# Night versus afternoon osmolytes in surface plankton of the North Pacific Subtropical Gyre

Surface-water particulate samples (15 m, 0.2 µm filters) from the North Pacific Subtropical Gyre were collected every four hours over eight days. Samples from 02:00 are compared with those from 14:00. A targeted HILIC positive-mode panel was measured, including the sulfur osmolyte dimethylsulfoniopropionate (DMSP) and the methylated pyridine osmolyte homarine.

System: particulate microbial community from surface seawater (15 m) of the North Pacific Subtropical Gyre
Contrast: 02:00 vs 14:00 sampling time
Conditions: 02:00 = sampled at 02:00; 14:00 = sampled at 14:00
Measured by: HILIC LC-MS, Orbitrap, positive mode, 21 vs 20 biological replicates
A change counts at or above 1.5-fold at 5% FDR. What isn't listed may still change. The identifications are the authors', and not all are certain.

Of 9 compounds compared, none was higher and 2 lower in “02:00” than in “14:00”.

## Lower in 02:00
molecule	fold	consistent replicates
Dimethylsulfoniopropionate	2.2x	18/21
Homarine	1.8x	20/21

DMSP, made mainly by eukaryotic phytoplankton, and homarine, both compatible solutes, are lower in the middle of the night than in the afternoon. This fits light-driven synthesis during the day, followed by dilution through cell division, release or breakdown overnight. Replicates are triplicate filters taken from the same cast at each time point on each of eight days, so they are not fully independent samples.